## Homo sapiens FIGNL1-interacting regulator of recombination and mitosis (FIRRM)

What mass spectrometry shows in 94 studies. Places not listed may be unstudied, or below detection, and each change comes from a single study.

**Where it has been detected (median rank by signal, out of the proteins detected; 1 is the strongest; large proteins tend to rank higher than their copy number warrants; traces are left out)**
T cells [no. 2100 of 4400 (1 study)]
Hs 578T cells [no. 2700 of 5500 (1 study)]
IMR-90 cells [no. 3500 of 7500 (1 study)]
T-ALL cells [no. 3800 of 7500 (1 study)]
HAP1 cells [no. 4200 of 8600 (3 studies, 3300 to 5600)]
melanoma cells [no. 4000 of 7400 (1 study)]
Flp-In T-REx 293 cells [no. 4300 of 8300 (1 study)]
K562 cells [no. 3900 of 7000 (4 studies, 1800 to 4800)]
HT-29 cells [no. 4100 of 7500 (1 study)]
H460 cells [no. 3900 of 6500 (1 study)]
lymphoma cell lines [no. 4600 of 9100 (1 study)]
vertebra [no. 3700 of 5700 (1 study)]
MDA-MB-231 cells [no. 4400 of 7500 (2 studies, 2500 to 6200)]
1321N1 cells [no. 5400 of 11000 (1 study)]
MCF-7 cells [no. 4600 of 7600 (3 studies, 2500 to 5400)]
HEK293T cells [no. 4500 of 7200 (10 studies, middle half 4000 to 4900)]
MIA PaCa-2 cells [no. 4700 of 7800 (2 studies, 4400 to 5100)]
HEK293 cells [no. 4800 of 7900 (8 studies, middle half 4300 to 5200)]
RC-K8 cells [no. 4800 of 7800 (1 study)]
HT-1080 cells [no. 5000 of 8500 (2 studies, 4500 to 5500)]
22Rv1 cells [no. 4700 of 7300 (1 study)]
OCI-Ly1 cells [no. 4900 of 7900 (1 study)]
HMC3 cells [no. 5000 of 8200 (1 study)]
HepG2 cells [no. 5100 of 8200 (1 study)]
A375 cells [no. 5200 of 8500 (2 studies, 5200 to 5300)]
induced pluripotent stem cells [no. 5100 of 8000 (4 studies, 4900 to 6000)]
SK-MEL-2 cells [no. 5200 of 8000 (1 study)]
SW480 cells [no. 5400 of 8500 (1 study)]
Jurkat cells [no. 5300 of 8100 (4 studies, 4900 to 6100)]
U2OS cells [no. 5600 of 8800 (2 studies, 4600 to 6600)]
LPS141 cells [no. 5400 of 8200 (1 study)]
MEL202 R625G-DEG cells [no. 5300 of 7900 (1 study)]
HCT116 cells [no. 5700 of 8800 (2 studies, 5500 to 5900)]
embryoid bodies [no. 5900 of 9500 (1 study)]
PANC-1 cells [no. 5500 of 8400 (1 study)]
SH-SY5Y cells [no. 5900 of 9400 (3 studies, 5300 to 5900)]
BLM cells [no. 5400 of 7700 (1 study)]
MDA-MB-468 cells [no. 6400 of 11000 (1 study)]
T-REx-293 cells [no. 6100 of 8900 (1 study)]
SK-MEL-28 cells [no. 7100 of 11000 (1 study)]

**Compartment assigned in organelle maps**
cytosol [HEK293 cells]

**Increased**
EBV infection (2 days) vs uninfected — primary B cells isolated from human peripheral blood and cultured — 5.3× (n=3)
EBV infection (4 days) vs uninfected — primary B cells isolated from human peripheral blood and cultured — 16× (n=3)
EBV infection (7 days) vs uninfected — primary B cells isolated from human peripheral blood and cultured — 14× (n=3)
EBV infection (14 days) vs uninfected — primary B cells isolated from human peripheral blood and cultured — 12× (n=3)
EBV infection (28 days) vs uninfected — primary B cells isolated from human peripheral blood and cultured — 11× (n=3)
heat shock vs control — crude chromatin fraction of human HEK293 cells — 3.3× (n=3)
heat shock followed by recovery vs control — crude chromatin fraction of human HEK293 cells — 2.7× (n=3)
MLN4924 (2 µM, 24 h) vs DMSO — human HEK293T cells — 2.4× (n=3)
MG132 vs DMSO in complete medium — human HEK293T cells — 2× (n=4)
MLN4924 vs DMSO in complete medium — human HEK293T cells — 5.1× (n=4)
MLN4924 vs DMSO in cysteine-free medium — human HEK293T cells — 3.8× (n=4)
6 h (S phase) vs 0 h after release from palbociclib arrest — human hTERT-RPE-1 cells synchronised with palbociclib — 1.6× (n=2)
10 h (G2) vs 0 h after release from palbociclib arrest — human hTERT-RPE-1 cells synchronised with palbociclib — 1.7× (n=2)
15 h (M/early G1) vs 0 h after release from palbociclib arrest — human hTERT-RPE-1 cells synchronised with palbociclib — 2× (n=2)
pitavastatin plus GGPP vs pitavastatin alone, in BRAF-inhibitor resistant cells — human K029A melanoma cells — 1.4× (n=3)
squamous cell carcinoma vs adenocarcinoma — early-stage non-small cell lung cancer tumours — 1.5× (n=32)
large cell carcinoma vs adenocarcinoma — early-stage non-small cell lung cancer tumours — 1.5× (n=22)
large cell neuroendocrine carcinoma vs adenocarcinoma — early-stage non-small cell lung cancer tumours — 1.7× (n=10)

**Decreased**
6 Gy irradiation (48 h) vs untreated, in PBRM1 knockout cells — human 1BR3-hTERT immortalized fibroblasts — 3.3× (n=2)
vemurafenib (24 h) vs untreated — human A375 melanoma cells — quantified only in untreated (n=3)
gefitinib (48 h) vs untreated, both with control siRNA — human A431 epidermoid carcinoma cells — 1.5× (n=3)
Torin vs DMSO — cultured human cells (FamC set) — 1.5× (n=4)
5 µM FRB44 vs untreated — patient-derived GNS166 glioma stem cells cultured as adherent neural stem cell cultures — 2.1× (n=4)
5 µM FRB56 vs untreated — patient-derived GNS166 glioma stem cells cultured as adherent neural stem cell cultures — 1.8× (n=4)
gefitinib-resistant HCC827/GR vs parental HCC827 — human HCC827 lung adenocarcinoma cells — quantified only in HCC827 parental (n=3)
TGFB1 (10 ng/mL, 48 h) vs untreated — human HCCLM3 hepatocellular carcinoma cells — 2.9× (n=3)
BI03058451 (1 µM, 24 h) vs DMSO — human HEK293 cells — 1.3× (n=3)
cycloheximide (100 µg/ml, 24 h) vs DMSO — human HEK293 cells — 1.4× (n=3)
CC-885 (1 µM, 24 h) vs DMSO — human HEK293 cells — 1.3× (n=3)
doxycycline-induced SPG7 E409Q vs uninduced (DMSO) — human HEK cells with inducible His-tagged SPG7 — 1.6× (n=5)
chronic heat stress 39 °C for 1 day vs 37 °C, Hsp90α knockout — human HEK293T cells — 2.3× (n=3)
chronic heat stress 39 °C for 1 day vs 37 °C, Hsp90β knockout — human HEK293T cells — 1.9× (n=3)
MVA infection with cytosine arabinoside (18 h) vs mock-infected — human HFFF-TERT telomerase-immortalised foreskin fibroblasts — 1.7× (n=2)
narciclasine (24 h) vs DMSO — human HMC3 microglial cells — 2.6× (n=3)
Torin2 (24 h) vs DMSO — human HMC3 microglial cells — 3.1× (n=3)
PHD2 and GSTP1 double knockout vs control — human HT29 colorectal cancer cells — 2.7× (n=3)
replicative senescent vs proliferative — NP-40-insoluble fraction of human IMR90 lung fibroblasts — 4× (n=4)
replicative senescent vs proliferative, both ATP-supplemented — NP-40-insoluble fraction of human IMR90 lung fibroblasts — 3.7× (n=4)
replicative senescent vs proliferative — total lysate of human IMR90 lung fibroblasts — quantified only in Proliferative (n=4)
replicative senescence vs proliferative cells — human IMR90 lung fibroblasts — 1.5× (n=4)
day 6 vs day 0 of neuronal differentiation — H9 human embryonic stem cells differentiating into induced neurons by NGN2 induction — 1.4× (n=2)
day 8 vs day 0 of neuronal differentiation — H9 human embryonic stem cells differentiating into induced neurons by NGN2 induction — 2.1× (n=2)
day 10 vs day 0 of neuronal differentiation — H9 human embryonic stem cells differentiating into induced neurons by NGN2 induction — 2.3× (n=2)
day 12 vs day 0 of neuronal differentiation — H9 human embryonic stem cells differentiating into induced neurons by NGN2 induction — 2.6× (n=2)
day 7 of neuronal induction vs undifferentiated iPSCs — human iPSC-derived cells carrying doxycycline-inducible NGN2, cultured feeder-free — quantified only in iPSC (n=3)
day 14 of neuronal induction vs undifferentiated iPSCs — human iPSC-derived cells carrying doxycycline-inducible NGN2, cultured feeder-free — quantified only in iPSC (n=3)
day 3 of neuronal differentiation vs undifferentiated iPSCs — human KOLF2.1J iPSCs differentiated into neurons in culture — 1.7× (n=5)
day 7 of neuronal differentiation vs undifferentiated iPSCs — human KOLF2.1J iPSCs differentiated into neurons in culture — 17× (n=5)
day 14 of neuronal differentiation vs undifferentiated iPSCs — human KOLF2.1J iPSCs differentiated into neurons in culture — quantified only in day 0 (n=5)
day 21 of neuronal differentiation vs undifferentiated iPSCs — human KOLF2.1J iPSCs differentiated into neurons in culture — quantified only in day 0 (n=5)
day 28 of neuronal differentiation vs undifferentiated iPSCs — human KOLF2.1J iPSCs differentiated into neurons in culture — quantified only in day 0 (n=5)
day 7 of differentiation vs day 0 iPSCs — human Ff-I01 iPSCs differentiated into hepatocyte-like cells in 2D culture — 2.1× (n=3)
day 9 of differentiation vs day 0 iPSCs — human Ff-I01 iPSCs differentiated into hepatocyte-like cells in 2D culture — 2.1× (n=3)
day 11 of differentiation vs day 0 iPSCs — human Ff-I01 iPSCs differentiated into hepatocyte-like cells in 2D culture — 2.4× (n=3)
day 13 of differentiation vs day 0 iPSCs — human Ff-I01 iPSCs differentiated into hepatocyte-like cells in 2D culture — 2.8× (n=3)
day 21 of differentiation vs day 0 iPSCs — human Ff-I01 iPSCs differentiated into hepatocyte-like cells in 2D culture — 2.4× (n=3)
pitavastatin (24 h) vs DMSO, in BRAF-inhibitor resistant cells — human K029A melanoma cells — 1.4× (n=3)
heat shock (0 h recovery) vs mock shock — NP-40-soluble proteins of human K562 cells — 1.3× (n=3)
compound T (48 h) vs DMSO — human LNCaP cells — 2× (n=3)
palbociclib (7 days) vs DMSO, in serum-containing medium — human MDA-MB-231 breast cancer cells — 1.9× (n=2)
palbociclib (7 days) vs DMSO, serum-free medium for the last 24 h — human MDA-MB-231 breast cancer cells — 1.7× (n=3)
palbociclib (24 h) vs DMSO — human MM.1S multiple myeloma cells — 1.9× (n=2)
YKL-06-102 (24 h) vs DMSO — human MM.1S multiple myeloma cells — 1.8× (n=2)
E14 (1 µM, 18 h) vs DMSO — human MM.1S multiple myeloma cells — 2.6× (n=4)
doxycycline-induced CDS2 knockout vs DMSO vehicle — human OMM2.5 uveal melanoma cells expressing Cas9 with a doxycycline-inducible CDS2 sgRNA — 2× (n=3)
RMC-7977 (24 h) vs DMSO — human PANC-1 pancreatic cancer cells — 1.8× (n=3)
RMC-7977 (168 h) vs DMSO — human PANC-1 pancreatic cancer cells — 2.6× (n=3)
5 uM brequinar (24 h) vs DMSO — human PaTu-8988T pancreatic cancer cells — 1.3× (n=3)
differentiated vs undifferentiated, wild type — human SH-SY5Y neuroblastoma cells — 1.6× (n=3)
FT671 vs DMSO, undifferentiated — human SH-SY5Y neuroblastoma cells — 4.1× (n=3)
differentiation for 10 days vs undifferentiated, wild type — human SH-SY5Y neuroblastoma cells — 2.5× (n=3)
hypoxia vs normoxia, both at pH 6.4 — human SW1222 colorectal cancer cells — 2.7× (n=3)
acidic pH 6.4 vs pH 7.4, both in hypoxia — human SW1222 colorectal cancer cells — 1.9× (n=3)

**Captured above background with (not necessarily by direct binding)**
E273T envelope pull-down vs control pull-down — anti-FLAG pull-downs from human HaCaT keratinocytes expressing FLAG-tagged dengue virus envelope protein — quantified only in HaCaT E273T (n=3)
wild-type envelope pull-down vs control pull-down — anti-FLAG pull-downs from human Huh7 cells expressing FLAG-tagged dengue virus envelope protein — quantified only in Huh7 WT E (n=3)
E273T envelope pull-down vs control pull-down — anti-FLAG pull-downs from human Huh7 cells expressing FLAG-tagged dengue virus envelope protein — quantified only in Huh7 E273T (n=3)
EV RNA-tagged pull-down vs control, 3 h co-incubation — RNA-binding protein pull-downs from human Jurkat T cells co-incubated with EVs from RBE cells — quantified only in EV RNA 3 h (n=3)